**TCDM_03040 (U-box domain protein) in Trypanosoma cruzi [V5DLG6]**

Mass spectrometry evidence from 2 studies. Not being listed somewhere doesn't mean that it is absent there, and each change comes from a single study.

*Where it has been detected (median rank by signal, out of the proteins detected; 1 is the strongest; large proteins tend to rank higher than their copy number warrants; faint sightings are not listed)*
- cultured cells  no. 360 of 3400 (2 studies, 290 to 430)
- cultured cells (Trypanosoma cruzi with Rattus norvegicus)  no. 1100 of 3100 (1 study)

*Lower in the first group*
- amastigotes vs epimastigotes [Trypanosoma cruzi Sylvio X10 amastigotes purified from infected H9-C2 cardiomyocyte cultures vs Trypanosoma cruzi Sylvio X10 epimastigotes from axenic culture]: 2.6x (n=4)
- cell-derived trypomastigotes vs epimastigotes [Trypanosoma cruzi Sylvio X10 cell culture-derived trypomastigotes from infected H9-C2 cardiomyocyte cultures vs Trypanosoma cruzi Sylvio X10 epimastigotes from axenic culture]: 1.5x (n=4)